## TG 14:0_18:2_18:3

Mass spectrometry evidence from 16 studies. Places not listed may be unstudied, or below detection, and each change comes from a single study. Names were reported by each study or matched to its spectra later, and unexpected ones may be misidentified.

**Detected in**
  blood plasma (Homo sapiens); 3 studies
  liver (Mus musculus); 2 studies
  blood plasma (Mus musculus); 2 studies
  aerial parts (Arabidopsis thaliana); 1 study
  MIA PaCa-2 cells (Homo sapiens); 1 study
  PANC-1 cells (Homo sapiens); 1 study
  blood (Homo sapiens); 1 study
  white adipose tissue (Homo sapiens); 1 study
  adrenal gland (Mus musculus); 1 study
  brown adipose tissue (Mus musculus); 1 study
  ear skin (Mus musculus); 1 study
  kidney (Mus musculus); 1 study
  skeletal muscle (Mus musculus); 1 study
  small intestine (Mus musculus); 1 study
  testis (Mus musculus); 1 study
  white adipose tissue (Mus musculus); 1 study
  cerebellum (Mus musculus); 1 study
  cerebral cortex (Mus musculus); 1 study
  hippocampus (Mus musculus); 1 study
  olfactory bulb (Mus musculus); 1 study
  retina (Mus musculus); 1 study
  blood serum (Mus musculus); 1 study
  adipose tissue (Mus musculus); 1 study
  lung (Mus musculus); 1 study
  aerial parts (Oryza sativa); 1 study
  aerial parts (Solanum melongena); 1 study

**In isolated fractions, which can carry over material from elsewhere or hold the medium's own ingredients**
  heart, mitochondria (Mus musculus); 1 study

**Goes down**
  whole-body Gclc knockout vs wild type, both tamoxifen-treated [serum of adult mice]: 11x (n=4)